**Pseudomonas aeruginosa Putative fusaric acid resistance protein (PA14_13560)**

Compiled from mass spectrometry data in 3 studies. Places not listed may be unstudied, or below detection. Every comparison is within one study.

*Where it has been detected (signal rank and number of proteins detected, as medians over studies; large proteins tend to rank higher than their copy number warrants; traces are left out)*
- cultured cells; #1800 of 2600 (1 study)

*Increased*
- nutrient-replete growth vs 48 h nitrogen starvation — Pseudomonas aeruginosa UCBPP-PA14 cells in MOPS minimal medium — quantified only in Nutrient replete (n=4)
- 3 h vs 1 h of growth — Pseudomonas aeruginosa PA14 liquid cultures — 2.2× (n=4)

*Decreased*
- 6 h vs 1 h of growth — Pseudomonas aeruginosa PA14 liquid cultures — 1.6× (n=4)
- 10 h vs 1 h of growth — Pseudomonas aeruginosa PA14 liquid cultures — 1.5× (n=4)